Title: Plasmodium falciparum G-protein associated signal transduction protein, putative (PF3D7_0607400)

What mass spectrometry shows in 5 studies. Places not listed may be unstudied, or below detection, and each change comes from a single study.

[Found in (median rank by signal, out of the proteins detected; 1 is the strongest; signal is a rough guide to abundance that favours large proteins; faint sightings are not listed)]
  cultured cells (Plasmodium falciparum with Homo sapiens) | no. 540 of 2500 (1 study)
  asexual blood stage (Plasmodium falciparum with Homo sapiens) | no. 840 of 5900 (1 study)
  gametocytes | no. 870 of 4300 (1 study)
  stage V gametocytes | no. 1200 of 2300 (1 study)
  cultured cells | no. 2100 of 3800 (2 studies, 2100 to 2200)

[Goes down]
  DPL deletion vs wild type, day 9 — Plasmodium falciparum IGP2 gametocytes in cultured human red blood cells — 2.1x (n=4)
  DPL deletion vs wild type, day 12 — Plasmodium falciparum IGP2 gametocytes in cultured human red blood cells — 2.4x (n=4)